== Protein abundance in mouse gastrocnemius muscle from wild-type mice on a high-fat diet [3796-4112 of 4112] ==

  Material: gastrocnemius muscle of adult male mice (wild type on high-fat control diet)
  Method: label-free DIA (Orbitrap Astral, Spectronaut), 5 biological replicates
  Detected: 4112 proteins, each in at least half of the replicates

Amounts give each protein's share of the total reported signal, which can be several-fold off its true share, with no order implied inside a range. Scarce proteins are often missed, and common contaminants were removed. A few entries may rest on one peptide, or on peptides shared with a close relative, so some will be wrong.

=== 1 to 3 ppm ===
  ATP-binding cassette sub-family A member 9 (Abca9) [Q8K449]
  Lysosomal acid phosphatase (Acp2) [P24638]
  Protein angel homolog 2 (Angel2) [Q8K1C0]
  Ankyrin repeat domain-containing protein 23 (Ankrd23) [Q812A3]
  Amyloid beta precursor like protein 2 (Aplp2) [Q06335]
  Aquaporin-7 (Aqp7) [O54794]
  Arrestin-C (Arr3) [Q9EQP6]
  Autophagy-related protein 9A (Atg9a) [Q68FE2]
  Protein bicaudal D homolog 2 (Bicd2) [Q921C5]
  BLOC-1-related complex subunit 6 (Borcs6) [Q9D6W8]
  Ribosome biogenesis protein BRX1 homolog (Brix1) [Q9DCA5]
  CCR4-NOT transcription complex subunit 1 (Cnot1) [Q6ZQ08]
  COMM domain-containing protein 9 (Commd9) [Q8K2Q0]
  Cytochrome c oxidase assembly protein COX16 homolog, mitochondrial (Cox16) [Q9CR63]
  Macrophage colony-stimulating factor 1 receptor (Csf1r) [P09581]
  Beta-catenin-like protein 1 (Ctnnbl1) [Q9CWL8]
  Cytochrome b-245 chaperone 1 (Cybc1) [Q3TYS2]
  L-xylulose reductase (Dcxr) [Q91X52]
  Nucleolar RNA helicase 2 (Ddx21) [Q9JIK5]
  Disco interacting protein 2 homolog C (Dip2c) [E9PWR4]
  Dr1-associated corepressor (Drap1) [Q9D6N5]
  Selenocysteine-specific elongation factor (Eefsec) [Q9JHW4]
  Eukaryotic translation initiation factor 2D (Eif2d) [Q61211]
  EARP and GARP complex-interacting protein 1 (Eipr1) [Q8K0G5]
  Endomucin (Emcn) [Q9R0H2]
  Cytosolic endo-beta-N-acetylglucosaminidase (Engase) [Q8BX80]
  Exocyst complex component 1 (Exoc1) [Q8R3S6]
  Exocyst complex component 5 (Exoc5) [Q3TPX4]
  Pre-mRNA 3'-end-processing factor FIP1 (Fip1l1) [Q9D824]
  Peptidyl-prolyl cis-trans isomerase FKBP10 (Fkbp10) [Q61576]
  FERM domain-containing protein 8 (Frmd8) [Q3UFK8]
  H/ACA ribonucleoprotein complex subunit 1 (Gar1) [Q9CY66]
  Guanylate-binding protein 7 (Gbp7) [Q91Z40]
  tRNA-queuosine alpha-mannosyltransferase (Gtdc1) [Q8BW56]
  Histone H1.1 (H1-1) [P43275]
  HCLS1-associated protein X-1 (Hax1) [O35387]
  Protein deacetylase HDAC6 (Hdac6) [Q9Z2V5]
  E3 ubiquitin-protein ligase HECTD3 (Hectd3) [Q3U487]
  Intercellular adhesion molecule 1 (Icam1) [P13597]
  Insulin-like growth factor-binding protein 7 (Igfbp7) [Q61581]
  Immunoglobulin heavy variable 6-3 (Ighv6-3) [A0A075B5T2]
  Ig lambda-1 chain C region (Iglc1) [P01843]
  ER lumen protein-retaining receptor 1 (Kdelr1/Kdelr2) [Q99JH8]
  Legumain (Lgmn) [O89017]
  Leukemia inhibitory factor receptor (Lifr) [P42703]
  Leiomodin-1 (Lmod1) [Q8BVA4]
  E3 ubiquitin-protein ligase listerin (Ltn1) [Q6A009]
  Luc7-like protein 3 (Luc7l3) [Q5SUF2]
  Mitochondrial calcium uniporter regulator 1 (Mcur1) [Q9CXD6]
  MIF4G domain-containing protein (Mif4gd) [Q3UBZ5]
  Protein MON2 homolog (Mon2) [Q80TL7]
  Myosin light chain kinase family member 4 (Mylk4) [Q5SUV5]
  Baculoviral IAP repeat-containing protein 1a (Naip1) [Q9QWK5]
  Neuroblastoma amplified sequence (Nbas) [E9Q411]
  Neurochondrin (Ncdn) [Q9Z0E0]
  Ribosome quality control complex subunit NEMF (Nemf) [Q8CCP0]
  Na(+)/H(+) exchange regulatory cofactor NHE-RF1 (Nherf1) [P70441]
  E3 ubiquitin-protein ligase NHLRC1 (Nhlrc1) [Q8BR37]
  Nuclear pore membrane glycoprotein 210 (Nup210) [Q9QY81]
  Phosphofurin acidic cluster sorting protein 2 (Pacs2) [Q3V3Q7]
  Sister chromatid cohesion protein PDS5 homolog B (Pds5b) [Q4VA53]
  Phospholipase B-like 1 (Plbd1) [Q8VCI0]
  Perilipin-2 (Plin2) [P43883]
  Procollagen-lysine,2-oxoglutarate 5-dioxygenase 1 (Plod1) [Q9R0E2]
  Pinin (Pnn) [O35691]
  Protein PRRC2C (Prrc2c) [Q3TLH4]
  Ribonuclease P protein subunit p25-like protein (Rpp25l) [Q99JH1]
  Spliceosome associated factor 3, U4/U6 recycling protein (Sart3) [Q9JLI8]
  Selenoprotein S (Selenos) [Q9BCZ4]
  Swi5-dependent recombination DNA repair protein 1 homolog (Sfr1) [Q8BP27]
  Tubulin-specific chaperone C (Tbcc) [Q8VCN9]
  Transmembrane protein 120A (Tmem120a) [Q8C1E7]
  Trafficking protein particle complex subunit 11 (Trappc11) [B2RXC1]
  E3 ubiquitin-protein ligase TRIM63 (Trim63) [Q38HM4]
  U2 snRNP-associated SURP motif-containing protein (U2surp) [Q6NV83]
  Ubiquitin-conjugating enzyme E2 J2 (Ube2j2) [Q6P073]
  Synaptic vesicle membrane protein VAT-1 homolog-like (Vat1l) [Q80TB8]
  Vam6/Vps39-like protein (Vps39) [Q8R5L3]
  Vacuolar protein sorting-associated protein 45 (Vps45) [P97390]
  WW domain-binding protein 11 (Wbp11) [Q923D5]
  WD repeat-containing protein 18 (Wdr18) [Q4VBE8]
  E3 ubiquitin-protein ligase ZNF598 (Znf598) [Q80YR4]
  NFX1-type zinc finger-containing protein 1 (Znfx1) [Q8R151]

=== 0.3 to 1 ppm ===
  Aladin (Aaas) [P58742]
  Lysosomal cobalamin transporter ABCD4 (Abcd4) [O89016]
  Acyl-CoA-binding domain-containing protein 6 (Acbd6) [Q9D061]
  Medium-chain acyl-CoA ligase ACSF2, mitochondrial (Acsf2) [Q8VCW8]
  Adenosine deaminase (Ada) [P03958]
  Disintegrin and metalloproteinase domain-containing protein 9 (Adam9) [Q61072]
  Adenylosuccinate synthetase isozyme 2 (Adss2) [P46664]
  Uncharacterized protein C11orf96 homolog (Ag2) [Q3UPL5]
  Cytosolic carboxypeptidase 4 (Agbl1) [Q09M05]
  Cytosolic carboxypeptidase 1 (Agtpbp1) [Q641K1]
  A-kinase anchor protein 9 (Akap9) [Q70FJ1]
  5-aminolevulinate synthase, non-specific, mitochondrial (Alas1) [Q8VC19]
  Aldehyde dehydrogenase family 3 member B2 (Aldh3b2) [E9Q3E1]
  Alpha-protein kinase 2 (Alpk2) [Q91ZB0]
  Ankyrin repeat and LEM domain-containing protein 2 (Ankle2) [Q6P1H6]
  Ankyrin repeat domain-containing protein 40 (Ankrd40) [Q5SUE8]
  Apolipoprotein B-100 (Apob) [E9Q414]
  Ankyrin repeat and SOCS box protein 15 (Asb15) [Q8VHS6]
  Ankyrin repeat and SOCS box protein 6 (Asb6) [Q91ZU1]
  Tether containing UBX domain for GLUT4 (Aspscr1) [Q8VBT9]
  Beta-1,4-galactosyltransferase 7 (B4galt7) [Q8R087]
  Breast carcinoma-amplified sequence 1 homolog (Bcas1) [Q80YN3]
  Bcl-2-like protein 1 (Bcl2l1) [Q64373]
  Protein BUD31 homolog (Bud31) [Q6PGH1]
  Bystin (Bysl) [O54825]
  Complement component C8 alpha chain (C8a) [Q8K182]
  Complement component C8 gamma chain (C8g) [Q8VCG4]
  Coiled-coil and C2 domain-containing protein 1A (Cc2d1a) [Q8K1A6]
  Coiled-coil domain-containing protein 85C (Ccdc85c) [E9Q6B2]
  Cell division cycle protein 16 homolog (Cdc16) [Q8R349]
  Cadherin-15 (Cdh15) [P33146]
  Cell surface hyaluronidase (Cemip2) [Q5FWI3]
  Properdin (Cfp) [P11680]
  Cap-specific mRNA (nucleoside-2'-O-)-methyltransferase 1 (Cmtr1) [Q9DBC3]
  CCR4-NOT transcription complex subunit 9 (Cnot9) [Q9JKY0]
  COMM domain-containing protein 5 (Commd5) [Q8R395]
  Coatomer subunit gamma-2 (Copg2) [Q9QXK3]
  Atypical kinase COQ8B, mitochondrial (Coq8b) [Q566J8]
  Protein disulfide isomerase Creld2 (Creld2) [Q9CYA0]
  D-ribitol-5-phosphate cytidylyltransferase (Crppa) [Q5RJG7]
  Casein kinase I isoform gamma-2 (Csnk1g2) [Q8BVP5]
  Cystathionine gamma-lyase (Cth) [Q8VCN5]
  Cytochrome P450 2U1 (Cyp2u1) [Q9CX98]
  CYFIP-related Rac1 interactor A (Cyria) [Q8BHZ0]
  ATP-dependent RNA helicase DDX18 (Ddx18) [Q8K363]
  Probable ATP-dependent RNA helicase DDX47 (Ddx47) [Q9CWX9]
  Diacylglycerol kinase epsilon (Dgke) [Q9R1C6]
  Diacylglycerol kinase iota (Dgki/Dgkz) [D3YWQ0]
  Deoxyhypusine synthase (Dhps) [Q3TXU5]
  Polyprenol dehydrogenase (Dhrsx) [Q8VBZ0]
  ATP-dependent RNA helicase DHX30 (Dhx30) [Q99PU8]
  Disco-interacting protein 2 homolog B (Dip2b) [Q3UH60]
  Divergent protein kinase domain 1A (Dipk1a) [Q9D6I7]
  DnaJ homolog subfamily B member 1 (Dnajb1) [Q9QYJ3]
  DnaJ heat shock protein family (Hsp40) member C13 (Dnajc13) [D4AFX7]
  DnaJ homolog subfamily C member 28 (Dnajc28) [Q8VCE1]
  Dipeptidyl peptidase 4 (Dpp4) [P28843]
  Zinc phosphodiesterase ELAC protein 2 (Elac2) [Q80Y81]
  Elongator complex protein 4 (Elp4) [Q9ER73]
  Transcription and mRNA export factor ENY2 (Eny2) [Q9JIX0]
  GTPase ERas (Eras) [Q7TN89]
  Endoplasmic reticulum lectin 1 (Erlec1) [Q8VEH8]
  Exocyst complex component 2 (Exoc2) [Q9D4H1]
  Exosome complex component MTR3 (Exosc6) [Q8BTW3]
  Exostosin-like 1 (Extl1) [Q9JKV7]
  Protein Noxp20 (Fam114a1) [Q9D281]
  Protein FAM185A (Fam185a) [Q7TPD2]
  F-box only protein 2 (Fbxo2) [Q80UW2]
  F-box only protein 32 (Fbxo32/Fbxo25) [Q9CPU7]
  FHF complex subunit HOOK-interacting protein 1A (Fhip1a) [Q505K2]
  Fibronectin type III domain containing 1 (Fndc1) [A0A6I8MWX0]
  Protein furry homolog (Fry) [E9Q8I9]
  Golgi-specific brefeldin A-resistance guanine nucleotide exchange factor 1 (Gbf1) [Q6DFZ1]
  Guided entry of tail-anchored proteins factor 1 (Get1) [Q8K0D7]
  Glutamine--fructose-6-phosphate aminotransferase [isomerizing] 1 (Gfpt1) [P47856]
  ADP-ribosylation factor-binding protein GGA3 (Gga3) [Q8BMI3]
  G kinase-anchoring protein 1 (Gkap1) [Q9JMB0]
  Glucosamine 6-phosphate N-acetyltransferase (Gnpnat1) [Q9JK38]
  Vesicle transport protein GOT1B (Golt1b) [Q9CR60]
  Golgi pH regulator (Gpr89) [Q8BS95]
  H-2 class II histocompatibility antigen, A-K alpha chain (H2-Aa) [P01910]
  Guanosine-3',5'-bis(diphosphate) 3'-pyrophosphohydrolase MESH1 (Hddc3) [Q9D114]
  Hepatocyte growth factor activator serine protease (Hgfac) [Q9R098]
  Non-histone chromosomal protein HMG-17 (Hmgn2) [P09602]
  Very-long-chain 3-oxoacyl-CoA reductase (Hsd17b12) [O70503]
  Serine protease HTRA1 (Htra1) [Q9R118]
  Immunoglobulin heavy variable 1-81 (Ighv1-81) [A0A075B5Y4]
  Ig heavy chain V-III region A4 (Ighv6-6) [P01796]
  Inhibitor of nuclear factor kappa-B kinase subunit beta (Ikbkb) [O88351]
  Integrin-linked kinase-associated serine/threonine phosphatase 2C (Ilkap) [Q8R0F6]
  IQ motif and SEC7 domain-containing protein 1 (Iqsec1) [Q8R0S2]
  Iron-responsive element-binding protein 2 (Ireb2) [Q811J3]
  Integrin alpha-M (Itgam) [P05555]
  Integrin alpha-V (Itgav) [P43406]
  Integrin beta-3 (Itgb3) [O54890]
  Integrin beta-5 (Itgb5) [O70309]
  BTB/POZ domain-containing protein KCTD15 (Kctd15) [Q8K0E1]
  La-related protein 4 (Larp4) [Q8BWW4]
  LIM and senescent cell antigen-like-containing domain protein 2 (Lims2) [Q91XD2]
  Lon protease homolog 2, peroxisomal (Lonp2) [Q9DBN5]
  Lysophosphatidic acid receptor 1 (Lpar1) [P61793]
  Lactotransferrin (Ltf) [P08071]
  Microtubule-actin cross-linking factor 1, isoforms 1/2/3/4 (Macf1) [Q9QXZ0]
  Lysosomal alpha-mannosidase (Man2b1) [O09159]
  Protein MANBAL (Manbal) [Q9D8X0]
  MARCKS-related protein (Marcksl1) [P28667]
  Microtubule-associated serine/threonine-protein kinase 4 (Mast4) [Q811L6]
  Mannose-binding protein A (Mbl1) [P39039]
  Mediator of RNA polymerase II transcription subunit 9 (Med9) [Q8VCS6]
  Methionine aminopeptidase 1D, mitochondrial (Metap1d) [Q9CPW9]
  Neprilysin (Mme) [Q61391]
  Melanoregulin (Mreg) [Q6NVG5]
  Large ribosomal subunit protein mL51 (Mrpl51) [Q9CPY1]
  Methionine synthase (Mtr) [A6H5Y3]
  Exosome RNA helicase MTR4 (Mtrex) [Q9CZU3]
  Murinoglobulin-2 (Mug2) [P28666]
  Myelin expression factor 2 (Myef2) [Q8C854]
  Unconventional myosin-Ie (Myo1e/Myo1f) [E9Q634]
  RNA cytidine acetyltransferase (Nat10) [Q8K224]
  Nuclear distribution protein nudE homolog 1 (Nde1) [Q9CZA6]
  Non-homologous end-joining factor 1 (Nhej1) [Q3KNJ2]
  Nischarin (Nisch) [Q80TM9]
  Nucleoside diphosphate kinase 3 (Nme3) [Q9WV85]
  Glycylpeptide N-tetradecanoyltransferase 2 (Nmt2) [O70311]
  Nitric oxide-associated protein 1 (Noa1) [Q9JJG9]
  Cytosolic purine 5'-nucleotidase (Nt5c2) [Q3V1L4]
  Cytosolic Fe-S cluster assembly factor NUBP2 (Nubp2) [Q9R061]
  8-oxo-dGDP phosphatase NUDT18 (Nudt18) [Q3U2V3]
  Nucleoporin 205 (Nup205) [B9EJ54]
  Alpha-1-acid glycoprotein 2 (Orm2) [P07361]
  p21-activated protein kinase-interacting protein 1 (Pak1ip1) [Q9DCE5]
  Protein mono-ADP-ribosyltransferase PARP4 (Parp4) [E9PYK3]
  Pyridoxal-dependent decarboxylase domain-containing protein 1 (Pdxdc1) [Q99K01]
  Pescadillo homolog (Pes1) [Q9EQ61]
  Platelet factor 4 (Pf4) [Q9Z126]
  ATP-dependent 6-phosphofructokinase, platelet type (Pfkp) [Q9WUA3]
  PIH1 domain-containing protein 1 (Pih1d1) [Q9CQJ2]
  Phosphatidylinositol 5-phosphate 4-kinase type-2 alpha (Pip4k2a) [O70172]
  Type 2 phosphatidylinositol 4,5-bisphosphate 4-phosphatase (Pip4p2) [Q9CZX7]
  Serine/threonine-protein kinase N1 (Pkn1) [P70268]
  85/88 kDa calcium-independent phospholipase A2 (Pla2g6) [P97819]
  Inactive phospholipase C-like protein 1 (Plcl1) [Q3USB7]
  Pleiotropic regulator 1 (Plrg1) [Q922V4]
  Plexin-A1 (Plxna1) [P70206]
  Protein O-glucosyltransferase 3 (Poglut3) [G5E897]
  DNA-directed RNA polymerase II subunit GRINL1A (Polr2m) [Q6P6I6]
  Protein phosphatase 1 regulatory subunit 14B (Ppp1r14b) [Q62084]
  Protein arginine N-methyltransferase 9 (Prmt9) [Q3U3W5]
  Proline dehydrogenase 1, mitochondrial (Prodh) [Q9WU79]
  Pre-mRNA-processing factor 6 (Prpf6) [Q91YR7]
  Protein PRRC2A (Prrc2a) [Q7TSC1]
  Probable peptidyl-tRNA hydrolase (Ptrh1) [Q8BW00]
  Apoptosis-associated speck-like protein containing a CARD (Pycard) [Q9EPB4]
  R3H and coiled-coil domain-containing protein 1 (R3hcc1) [Q8BSI6]
  Ras-related protein Rab-8B (Rab8b) [P61028]
  Ras-related protein Rap-2b (Rap2b) [P61226]
  Probable arginine--tRNA ligase, mitochondrial (Rars2) [Q3U186]
  RNA-binding protein 15 (Rbm15) [Q0VBL3]
  RNA-binding protein 39 (Rbm39) [Q8VH51]
  RNA-binding protein 42 (Rbm42) [Q91V81]
  Receptor expression-enhancing protein 6 (Reep6) [Q9JM62]
  RalBP1-associated Eps domain-containing protein 1 (Reps1/Reps2) [O54916]
  Regulator of microtubule dynamics protein 3 (Rmdn3) [Q3UJU9]
  Ribonuclease 4 (Rnase4) [Q9JJH1]
  Protein XRP2 (Rp2) [Q9EPK2]
  RPA-interacting protein (Rpain) [Q9CWY9]
  Retinoic acid receptor RXR-gamma (Rxrg) [P28705]
  Protein SAAL1 (Saal1) [Q9D2C2]
  Protein Smaug homolog 1 (Samd4a) [Q8CBY1]
  Short coiled-coil protein (Scoc) [Q78YZ6]
  Secernin-1 (Scrn1) [Q9CZC8]
  Septin-4 (Septin4) [P28661]
  Protein SERAC1 (Serac1) [Q3U213]
  Small EDRK-rich factor 1 (Serf1/Serf2) [O88892]
  Vesicle transport protein SFT2B (Sft2d2) [Q8VD57]
  SH2B adapter protein 1 (Sh2b1) [Q91ZM2]
  NAD-dependent protein lipoamidase sirtuin-4, mitochondrial (Sirt4) [Q8R216]
  Adenosine 3'-phospho 5'-phosphosulfate transporter 1 (Slc35b2) [Q91ZN5]
  Large neutral amino acids transporter small subunit 1 (Slc7a5) [Q9Z127]
  Nonsense-mediated mRNA decay factor SMG9 (Smg9) [Q9DB90]
  Small integral membrane protein 11 (Smim11) [Q99J19]
  Small integral membrane protein 15 (Smim15) [Q3UTD9]
  Gene model 561, (NCBI) (Smim26) [Q3V460]
  U2 small nuclear ribonucleoprotein B'' (Snrpb2) [Q9CQI7]
  Sphingosine kinase 2 (Sphk2) [Q9JIA7]
  Serine/arginine-rich splicing factor 4 (Srsf4) [Q8VE97]
  Serine/threonine-protein kinase 25 (Stk25) [Q9Z2W1]
  Syntaxin-16 (Stx16) [Q8BVI5]
  Syntaxin-18 (Stx18) [Q8VDS8]
  SURP and G-patch domain-containing protein 2 (Sugp2) [Q8CH09]
  TBC1 domain family member 5 (Tbc1d5) [Q80XQ2]
  Treacle protein (Tcof1) [O08784]
  Tectonin beta-propeller repeat-containing protein 1 (Tecpr1) [Q80VP0]
  Dimethyladenosine transferase 2, mitochondrial (Tfb2m) [Q3TL26]
  Tight junction protein 2 (Tjp2) [Q9Z0U1]
  Transmembrane protein 106B (Tmem106b) [Q80X71]
  Complex I assembly factor TMEM126B, mitochondrial (Tmem126b) [Q9D1R1]
  Transmembrane protein 50B (Tmem50b) [Q9D1X9]
  TOM1-like protein 1 (Tom1l1) [Q923U0]
  TNF receptor-associated factor 2 (Traf2) [P39429]
  Trafficking protein particle complex subunit 10 (Trappc10) [Q3TLI0]
  Trafficking protein particle complex subunit 6B (Trappc6b) [Q9D289]
  Trafficking protein particle complex 8 (Trappc8) [A0A286YCX6]
  Thyroid hormone receptor interactor 11 (Trip11) [E9Q512]
  E3 ubiquitin-protein ligase TRIP12 (Trip12) [G5E870]
  Hamartin (Tsc1) [Q9EP53]
  Tuberin (Tsc2) [Q61037]
  Tetraspanin-7 (Tspan7) [Q62283]
  Gamma-tubulin complex component 2 (Tubgcp2) [Q921G8]
  Uridine 5'-monophosphate synthase (Umps) [P13439]
  Ubiquitin carboxyl-terminal hydrolase 39 (Usp39) [Q3TIX9]
  Vacuolar protein sorting-associated protein 26C (Vps26c) [O35075]
  WD repeat-containing protein 7 (Wdr7) [Q920I9]
  Exportin-T (Xpot) [Q9CRT8]
  5'-3' exoribonuclease 1 (Xrn1) [P97789]
  Tyrosine--tRNA ligase, mitochondrial (Yars2) [Q8BYL4]
  Y-box-binding protein 2 (Ybx2) [Q9Z2C8]
  Zinc finger C3HC-type protein 1 (Zc3hc1) [Q80YV2]
  Zinc finger protein 428 (Znf428) [Q8C1M2]
  Centromere/kinetochore protein zw10 homolog (Zw10) [O54692]
  Protein zyg-11 homolog B (Zyg11b) [Q3UFS0]

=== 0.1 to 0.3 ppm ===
  Cardiotrophin-1 (Ctf1) [Q60753]
  Putative ATP-dependent RNA helicase DHX57 (Dhx57) [Q6P5D3]
  Histone H2A type 2-C (H2ac20/Hist2h2aa1) [Q64523]
  Hepcidin (Hamp) [Q9EQ21]
  Multivesicular body subunit 12B (Mvb12b) [Q6KAU4]
  MLV-related proviral Env polyprotein (P10404)
  RNA-binding protein PNO1 (Pno1) [Q9CPS7]
  RRP12-like protein (Rrp12) [Q6P5B0]
  Transcription factor Sp3 (Sp3) [O70494]
  Serine and arginine-rich splicing factor 11 (Srsf11) [Q3UIX4]
  Mitochondrial import inner membrane translocase subunit Tim17-A (Timm17a) [Q9Z0V8]
  Exportin-5 (Xpo5) [Q924C1]

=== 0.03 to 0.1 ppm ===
  Transcription factor MafG (Mafg) [O54790]